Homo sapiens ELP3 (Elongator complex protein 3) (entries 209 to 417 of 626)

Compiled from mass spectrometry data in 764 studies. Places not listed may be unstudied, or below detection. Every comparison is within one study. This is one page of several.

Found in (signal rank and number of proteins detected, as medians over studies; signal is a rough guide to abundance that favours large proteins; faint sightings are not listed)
- SK-N-BE(2) cells (Homo sapiens with Human alphaherpesvirus 3) [no. 2500 of 5600 (1 study)]
- LPS141 cells [no. 2700 of 6600 (1 study)]
- SW1710 cells [no. 1700 of 2500 (1 study)]
- MelJuSo cells [no. 2700 of 6700 (1 study)]
- glioblastoma cells [no. 2800 of 6800 (4 studies, 2200 to 4500)]
- KM12C cells [no. 2700 of 6800 (1 study)]
- PL-21 cells [no. 2500 of 5700 (1 study)]
- melanoma [no. 2900 of 7400 (2 studies, 2600 to 3100)]
- Patu-T cells [no. 1800 of 2800 (1 study)]
- retinal pigment epithelium [no. 2800 of 7100 (1 study)]
- MCF7 and T47D cells [no. 2900 of 7400 (1 study)]
- MM.1S cells [no. 2500 of 5600 (8 studies, middle half 2300 to 2800)]
- SKOV3-IP1 cells [no. 2700 of 6300 (1 study)]
- T-ALL cells [no. 2900 of 7500 (1 study)]
- brain endothelial cells [no. 3100 of 8500 (1 study)]
- cardiac microtissue [no. 2000 of 3300 (1 study)]
- LM2 cells [no. 2900 of 7400 (1 study)]
- SW480 cells [no. 2800 of 6900 (7 studies, 1400 to 3400)]
- MDA-MB-231 cells [no. 2600 of 5700 (22 studies, middle half 2200 to 2900)]
- cancer-associated fibroblasts [no. 2800 of 6700 (2 studies, 2000 to 3500)]
- diffuse intrinsic pontine glioma cells [no. 2100 of 3800 (1 study)]
- neural progenitor cells [no. 2900 of 7300 (3 studies, 2600 to 3600)]
- colorectal cancer organoids [no. 2700 of 6200 (3 studies, 1600 to 3300)]
- aortic smooth muscle cells [no. 2500 of 5300 (1 study)]
- epidermis [no. 1800 of 2600 (1 study)]
- NCI-H1975 cells [no. 3100 of 7900 (1 study)]
- HLE-B3 cells [no. 2300 of 4600 (1 study)]
- SK-OV-3 cells [no. 2400 of 4900 (1 study)]
- HT-1080 cells [no. 2400 of 5000 (5 studies, 1600 to 2600)]
- N/TERT keratinocytes [no. 2400 of 4700 (1 study)]
- Ewing sarcoma cells [no. 3000 of 7300 (1 study)]
- RKO cells [no. 2800 of 6500 (6 studies, 1900 to 3300)]
- A549 cells (Homo sapiens with Severe acute respiratory syndrome coronavirus 2) [no. 2700 of 6000 (2 studies, 2500 to 2900)]
- MKL-1 cells (Homo sapiens with Merkel cell polyomavirus) [no. 2200 of 3900 (1 study)]
- iPSC-derived astrocytes [no. 2900 of 6900 (2 studies, 2200 to 3600)]
- HCT-15 cells [no. 2600 of 5400 (1 study)]
- PNT1A cells [no. 2600 of 5300 (1 study)]
- MM6 cells [no. 2700 of 5900 (1 study)]
- A549 cells (Homo sapiens with Human adenovirus C serotype 5) [no. 2600 of 5600 (1 study)]
- WM239A cells [no. 3000 of 7200 (1 study)]
- prefrontal cortex [no. 3300 of 8500 (1 study)]
- CD4+ T cells [no. 3100 of 7700 (2 studies, 1700 to 4500)]
- exocrine pancreas parenchyma [no. 2700 of 5900 (1 study)]
- Kasumi-1 cells [no. 2500 of 5200 (2 studies, 2200 to 2800)]
- KG-1a cells [no. 2700 of 6000 (1 study)]
- HEK293T cells (Homo sapiens with Severe acute respiratory syndrome coronavirus 2) [no. 2600 of 5200 (1 study)]
- IMR-90 cells [no. 3100 of 7500 (1 study)]
- BJ-5ta cells [no. 2800 of 6400 (1 study)]
- skeletal muscle fibers [no. 2000 of 3200 (1 study)]
- NCI-H2030 cells [no. 2700 of 5600 (2 studies, 2200 to 3200)]
- Merkel cell carcinoma xenograft tumor (Homo sapiens with Mus musculus) [no. 3700 of 11000 (1 study)]
- NALM-6 cells [no. 3200 of 8100 (1 study)]
- MEG-01 cells [no. 3000 of 7300 (2 studies, 2100 to 4000)]
- colon organoids [no. 3100 of 7500 (1 study)]
- epidermis of skin equivalent [no. 2200 of 3700 (1 study)]
- SCC13 cells [no. 2400 of 4400 (1 study)]
- EA.hy926 cells [no. 3200 of 7900 (2 studies, 2500 to 3800)]
- THP-1 cells [no. 2700 of 5900 (13 studies, middle half 2100 to 2900)]
- neuroepithelial stem cells [no. 2000 of 3200 (1 study)]
- 1BR3-hTERT cells [no. 3100 of 7400 (1 study)]
- HUVEC [no. 2900 of 6500 (5 studies, 2000 to 3800)]
- cerebral organoids [no. 2800 of 6100 (7 studies, 2000 to 3900)]
- Hs 578T cells [no. 2700 of 5600 (2 studies, 2100 to 3300)]
- EGI-1 cells [no. 2800 of 5800 (1 study)]
- MEL202 R625G-DEG cells [no. 3200 of 7900 (1 study)]
- HEL92.1.7 cells [no. 2800 of 5800 (1 study)]
- OCI-AML2 cells [no. 2700 of 5200 (2 studies, 2300 to 3000)]
- Mono-Mac-6 cells [no. 2800 of 6000 (1 study)]
- BE(2)-C cells [no. 3200 of 7400 (1 study)]
- blood [no. 2200 of 3400 (1 study)]
- colorectal tumor [no. 3300 of 8000 (2 studies, 2500 to 4200)]
- brain microvascular endothelial cells [no. 2600 of 4900 (5 studies, 1900 to 4200)]
- colon [no. 2800 of 5600 (2 studies, 2200 to 3400)]
- UPMD2 cells [no. 2100 of 3200 (1 study)]
- urothelial tumor cells [no. 2300 of 3700 (1 study)]
- 143B cells [no. 2500 of 4500 (1 study)]
- OCI-AML3 cells [no. 2700 of 5100 (2 studies, 2600 to 2700)]
- ovarian tumor [no. 3200 of 7300 (3 studies, 3100 to 4000)]
- MFM223 and MDA-MB-231 cells [no. 3100 of 6900 (1 study)]
- pancreatic tumor [no. 3400 of 8200 (2 studies, 3100 to 3700)]
- kidney cortex [no. 3000 of 6200 (1 study)]
- H441 cells [no. 3300 of 7700 (2 studies, 2600 to 4000)]
- A549-ACE2 cells (Homo sapiens with Severe acute respiratory syndrome-related coronavirus) [no. 2600 of 4800 (1 study)]
- colorectal adenoma [no. 2700 of 5200 (2 studies, 2500 to 2900)]
- thoracic aorta [no. 3100 of 6800 (1 study)]
- pelvis [no. 2800 of 5400 (1 study)]
- differentiated neurons [no. 2100 of 3200 (1 study)]
- RPMI-8226 cells [no. 3000 of 6200 (2 studies, 2700 to 3200)]
- left ventricle [no. 3100 of 6700 (2 studies, 2900 to 3400)]
- CD3+ T cells [no. 2100 of 3100 (1 study)]
- HFF-1 cells [no. 3200 of 7200 (2 studies, 2800 to 3700)]
- MDA-MB-468 cells [no. 3100 of 6700 (3 studies, 2600 to 3700)]
- DKFZ-BT40 cells [no. 2900 of 5600 (1 study)]
- articular chondrocytes [no. 3300 of 7200 (1 study)]
- CD8+ CAR-T cells [no. 3100 of 6400 (1 study)]
- skin organoid epidermis [no. 3200 of 7100 (1 study)]
- CD4+CCR6+ T cells [no. 2700 of 5000 (1 study)]
- Caco-2 cells [no. 3000 of 6000 (4 studies, 2300 to 3600)]
- NB4 cells [no. 3000 of 6000 (1 study)]
- ML-2 cells [no. 2900 of 5800 (1 study)]
- carotid atherosclerotic plaque [no. 2600 of 4400 (1 study)]
- meninges [no. 2200 of 3100 (1 study)]
- kidney endothelial cells [no. 3600 of 8500 (1 study)]
- SD-1 cells [no. 2900 of 5700 (1 study)]
- ME-1 cells [no. 3000 of 5800 (1 study)]
- LNCaP AI cells [no. 3200 of 6700 (1 study)]
- aortic endothelial cells [no. 3600 of 8600 (1 study)]
- iPSC-derived microglia [no. 3200 of 6700 (2 studies, 2900 to 3500)]
- KG-1 cells [no. 3000 of 6000 (1 study)]
- lung endothelial cells [no. 3600 of 8500 (1 study)]
- HBEC3-KT cells [no. 2700 of 4600 (1 study)]
- Ishikawa cells [no. 2900 of 5400 (2 studies, 2100 to 3600)]
- iPSC-derived midbrain dopaminergic neurons [no. 3200 of 6800 (2 studies, 2600 to 3900)]
- fibroblasts (Homo sapiens with human cytomegalovirus) [no. 3200 of 6600 (1 study)]
- HUVEC-CS cells [no. 3000 of 5900 (1 study)]
- tear fluid [no. 2200 of 3200 (2 studies, 2200 to 2300)]
- lung [no. 3700 of 8800 (3 studies, 2300 to 4200)]
- THP-1 cells (Homo sapiens with Semliki Forest virus) [no. 2800 of 4900 (1 study)]
- HFFF-TERT fibroblasts (Homo sapiens with human cytomegalovirus) [no. 3000 of 5800 (1 study)]
- SUM159PT cells [no. 3000 of 5600 (5 studies, 2300 to 3300)]
- endothelial colony forming cells [no. 3600 of 8300 (1 study)]
- A549 cells (Homo sapiens with Influenza A virus) [no. 3300 of 7100 (4 studies, 1800 to 3700)]
- HFFF2 cells (Homo sapiens with Human betaherpesvirus 5) [no. 3300 of 6800 (1 study)]
- myotubes [no. 2800 of 4800 (1 study)]
- myocardium [no. 3100 of 6000 (1 study)]
- fibroblasts (Homo sapiens with Murine respirovirus) [no. 3400 of 7300 (1 study)]
- telencephalic organoids [no. 3100 of 5900 (1 study)]
- activated CD4+ T cells [no. 2300 of 3400 (1 study)]
- embryoid bodies [no. 3400 of 7200 (1 study)]
- intestinal organoid monolayers (Homo sapiens with microbial community) [no. 3200 of 6300 (1 study)]
- KBM-7 cells [no. 3500 of 7500 (1 study)]
- organotypic epidermis [no. 3300 of 6700 (1 study)]
- Huh7 xenograft tumor (Homo sapiens with Mus musculus) [no. 2700 of 4400 (1 study)]
- dentate gyrus [no. 2800 of 4900 (1 study)]
- breast [no. 3300 of 6600 (2 studies, 3100 to 3500)]
- hepatocytes [no. 2600 of 4100 (1 study)]
- keratinocytes [no. 2600 of 4100 (4 studies, 2500 to 2800)]
- HCC1937 cells [no. 2600 of 4100 (1 study)]
- A549-hACE2 cells (Homo sapiens with Severe acute respiratory syndrome coronavirus 2) [no. 3300 of 6700 (1 study)]
- HFFF2 cells [no. 3300 of 6700 (1 study)]
- SK-N-BE(2)-C cells [no. 2800 of 4700 (1 study)]
- anterior lens capsule [no. 3000 of 5500 (1 study)]
- prostate cancer organoids [no. 3400 of 7100 (1 study)]
- fibroblasts [no. 3500 of 7300 (3 studies, 3300 to 4700)]
- kidney tubulointerstitium [no. 3400 of 6800 (1 study)]
- granulosa cells [no. 3100 of 5700 (1 study)]
- craniopharyngioma [no. 3000 of 5300 (1 study)]
- vertebra [no. 3100 of 5700 (1 study)]
- Calu-3 cells (Homo sapiens with Severe acute respiratory syndrome coronavirus 2) [no. 3500 of 7400 (3 studies, 3500 to 3600)]
- breast tumor [no. 2900 of 4900 (3 studies, 2500 to 3000)]
- A549-hACE2 cells [no. 3400 of 6700 (1 study)]
- skull [no. 2700 of 4200 (2 studies, 2100 to 3300)]
- Panc-1 cells [no. 3800 of 8400 (3 studies, 2800 to 4400)]
- SET-2 cells [no. 3200 of 5900 (1 study)]
- ChiPS4 cells [no. 2600 of 3900 (1 study)]
- KURAMOCHI cells [no. 3000 of 5100 (1 study)]
- iPSC-derived astrocytes (Homo sapiens with JC polyomavirus) [no. 3600 of 7600 (1 study)]
- temporal artery [no. 2700 of 4200 (1 study)]
- HPNE cells [no. 3000 of 4900 (1 study)]
- A549-ACE2 cells [no. 3000 of 5100 (3 studies, 2700 to 3600)]
- kidney [no. 2800 of 4500 (3 studies, 1800 to 2900)]
- pancreatic stroma [no. 3100 of 5300 (1 study)]
- MDA-MB-231-LM2 cells [no. 3200 of 5600 (1 study)]
- liver metastasis [no. 3600 of 7000 (1 study)]
- Calu-3 cells [no. 3700 of 7400 (2 studies, 3400 to 3900)]
- SKM-1 cells [no. 3300 of 6000 (1 study)]
- intestinal epithelial cell monolayers [no. 3200 of 5500 (1 study)]
- VCaP cells [no. 3400 of 6300 (2 studies, 3200 to 3600)]
- cultured breast cell line [no. 3600 of 6900 (1 study)]
- mesenchymal stem cells [no. 3600 of 7200 (2 studies)]
- ARPE-19 cells [no. 3500 of 6600 (2 studies, 2800 to 4100)]
- mesangial cells [no. 3500 of 6800 (1 study)]
- H9 embryonic stem cells [no. 2900 of 4600 (1 study)]
- SNU-423 cells [no. 3500 of 6600 (1 study)]
- primary hepatocytes [no. 3200 of 5400 (2 studies, 3100 to 3300)]
- Hep3B2.1-7 cells [no. 3500 of 6600 (1 study)]
- WaGa cells (Homo sapiens with Merkel cell polyomavirus) [no. 2700 of 4000 (1 study)]
- lung adenocarcinoma cells [no. 3600 of 7100 (2 studies, 3400 to 3900)]
- H4 cells [no. 3100 of 5100 (1 study)]
- enteroids [no. 3500 of 6300 (1 study)]
- DAOY cells [no. 3400 of 5900 (2 studies, 3100 to 3600)]
- peripheral blood mononuclear cells [no. 3400 of 6100 (4 studies, 1400 to 3500)]
- DKFZ-BT66 cells [no. 3300 of 5700 (1 study)]
- SK-MEL-239 cells [no. 3000 of 4700 (1 study)]
- ovarian carcinoma [no. 2900 of 4400 (1 study)]
- temporal cortex [no. 2900 of 4300 (1 study)]
- SK-BR-3 cells [no. 3300 of 5600 (1 study)]
- peripheral blood leukemia cells [no. 3300 of 5700 (2 studies, 3000 to 3600)]
- bone marrow plasma cells [no. 3400 of 5900 (1 study)]
- iPSC-derived endothelial cells [no. 3600 of 6700 (1 study)]
- liver [no. 3200 of 5100 (11 studies, middle half 2500 to 3400)]
- Caco-2 cells (Homo sapiens with Severe acute respiratory syndrome coronavirus 2) [no. 3200 of 5200 (3 studies, 2700 to 3600)]
- naive T cells [no. 3300 of 5400 (1 study)]
- pancreas [no. 3500 of 6200 (3 studies, 1800 to 3500)]
- gingival fibroblasts (Homo sapiens with Human alphaherpesvirus 1) [no. 3200 of 5200 (1 study)]
- blastocyst [no. 3400 of 5800 (1 study)]
- A549-ACE2 cells (Homo sapiens with Severe acute respiratory syndrome coronavirus 2) [no. 3200 of 5200 (3 studies, 2700 to 3500)]
- ERα-CALUX cells [no. 3100 of 4700 (1 study)]
- midbrain organoids [no. 3600 of 6300 (1 study)]
- head and neck squamous cell carcinoma tumor [no. 4300 of 9200 (1 study)]
- coronary artery endothelial cells [no. 3100 of 4800 (1 study)]
- LS174T cells [no. 3500 of 6000 (1 study)]
- iPSC-derived cardioids [no. 3100 of 4600 (1 study)]
- stem cell-derived islets [no. 3100 of 4700 (1 study)]
- cerebral cortex [no. 3400 of 5600 (3 studies, 3300 to 3900)]
- white matter [no. 3800 of 6900 (1 study)]
- choroid plexus organoids [no. 3600 of 6300 (1 study)]
- HPAF-II cells [no. 3200 of 4900 (1 study)]
- germinal vesicle oocytes [no. 3500 of 6000 (1 study)]